FAM169A (Family with sequence similarity 169 member A), Chlorocebus sabaeus

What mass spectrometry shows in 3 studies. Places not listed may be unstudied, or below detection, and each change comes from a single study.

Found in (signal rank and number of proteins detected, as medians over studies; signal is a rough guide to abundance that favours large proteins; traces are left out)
Vero E6 cells (Chlorocebus sabaeus with Severe acute respiratory syndrome coronavirus 2) | #2800 of 5200 (2 studies, 2500 to 3100)
Vero E6 cells | #3400 of 6100 (1 study)
COS-7 cells | #5400 of 7900 (1 study)